Triticum aestivum LOC123184531 AAI domain-containing protein [A0A3B5XTA4]

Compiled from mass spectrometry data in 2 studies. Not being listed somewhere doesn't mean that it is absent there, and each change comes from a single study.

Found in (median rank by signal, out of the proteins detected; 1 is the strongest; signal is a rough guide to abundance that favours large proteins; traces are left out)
• sourdough bread (microbial community with Triticum aestivum)  no. 45 of 1800 (1 study)
• sourdough (microbial community with Triticum aestivum)  no. 61 of 2500 (1 study)
• wheat flour  no. 63 of 1900 (1 study)
• yeast bread (Triticum aestivum with Saccharomyces cerevisiae)  no. 490 of 1400 (1 study)

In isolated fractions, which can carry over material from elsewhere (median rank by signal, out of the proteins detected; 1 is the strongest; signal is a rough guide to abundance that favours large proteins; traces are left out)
• grain flour, albumin/globulin extract  no. 28 of 530 (1 study)